== Capsular polysaccharide biosynthesis protein, putative (SAOUHSC_00114), Staphylococcus aureus [Q2G1K8] ==

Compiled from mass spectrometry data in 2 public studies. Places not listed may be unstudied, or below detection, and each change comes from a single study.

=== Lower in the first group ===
Staphylococcus aureus USA300 JE2 strains grown in Mueller-Hinton broth | monensin-resistant mutant 1 vs susceptible parent strain | 1.5-fold (n=2)
Staphylococcus aureus USA300 JE2 strains grown in Mueller-Hinton broth | monensin-resistant mutant 2 vs susceptible parent strain | 6.8-fold (n=2)
Staphylococcus aureus USA300 JE2 strains grown in Mueller-Hinton broth | monensin-resistant mutant 3 vs susceptible parent strain | 6-fold (n=2)
Staphylococcus aureus USA300 JE2 strains grown in Mueller-Hinton broth | monensin-resistant mutant 4 vs susceptible parent strain | 2.5-fold (n=2)
Staphylococcus aureus NCTC 8325 cultures in stationary growth phase | 3.13 µM I16 vs DMSO, stationary phase | 2.9-fold (n=3)